**CYM1, Presequence protease, mitochondrial, Saccharomyces cerevisiae [P32898]**

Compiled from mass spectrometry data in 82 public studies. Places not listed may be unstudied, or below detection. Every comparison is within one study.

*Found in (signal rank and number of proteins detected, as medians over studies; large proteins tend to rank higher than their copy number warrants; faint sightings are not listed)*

cultured cells: no. 1200 of 3300 (68 studies, middle half 970 to 1400)
meiotic cells: no. 1200 of 2600 (1 study)
colonies: no. 1200 of 2500 (1 study)

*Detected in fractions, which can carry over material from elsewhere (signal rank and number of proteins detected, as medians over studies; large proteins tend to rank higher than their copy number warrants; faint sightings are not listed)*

cultured cells, mitochondria: no. 150 of 2600 (7 studies, 43 to 560)
cultured cells, nucleus: no. 220 of 3400 (1 study)
cultured cells, vacuoles: no. 280 of 2100 (1 study)
cultured cells, 3,000 g pellet: no. 530 of 3900 (1 study)
cultured cells, 1,000 g pellet: no. 580 of 3900 (1 study)
cultured cells, chromatin: no. 1100 of 4600 (1 study)

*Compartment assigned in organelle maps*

mitochondrion: yeast cells

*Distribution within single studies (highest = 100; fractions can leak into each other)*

fractions of cultured cells: whole 100, ER membranes, Rtn1 immunoisolation 45, carbonate-washed membranes 43, crude membranes 35
fractions of cultured cells: 3,000 g pellet 100, 1,000 g pellet 81, 6,000 g pellet 22, 78,000 g pellet 1, down to 12,000 g pellet 1

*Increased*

37 °C for 60 min vs 25 °C, Hsf1-depleted Msn2/4-deleted cells, in Saccharomyces cerevisiae cells: 5.1× (n=3)
Hsf1 depletion with Msn2/Msn4 deletion vs wild type, at 37 °C for 60 min, in Saccharomyces cerevisiae cells: 2× (n=3)
42 °C for 30 min vs 25 °C, control strain, in Saccharomyces cerevisiae anchor-away strain cells: 3× (n=3)
42 °C for 30 min vs 25 °C, Hsf1-depleted Msn2/4-deleted cells, in Saccharomyces cerevisiae anchor-away strain cells: 4.1× (n=3)
ethanol vs glucose as carbon source, wild type, in Saccharomyces cerevisiae cells: 1.6× (n=4)

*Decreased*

nitrogen limitation (C/N 30) vs carbon limitation, in Saccharomyces cerevisiae chemostat cultures at dilution rate 0.2 per hour: 1.4× (n=2)
nitrogen limitation (C/N 50) vs carbon limitation, in Saccharomyces cerevisiae chemostat cultures at dilution rate 0.2 per hour: 1.6× (n=2)
nitrogen limitation (C/N 115) vs carbon limitation, in Saccharomyces cerevisiae chemostat cultures at dilution rate 0.2 per hour: 1.8× (n=2)
42 °C for 60 min vs 25 °C, wild type, in Saccharomyces cerevisiae cells: 2.5× (n=3)
Hsf1 depletion with Msn2/Msn4 deletion vs wild type, at 42 °C for 60 min, in Saccharomyces cerevisiae cells: 2.5× (n=3)
10 h vs 0 h in sporulation medium, in diploid SK1 budding yeast cells: 1.5× (n=3)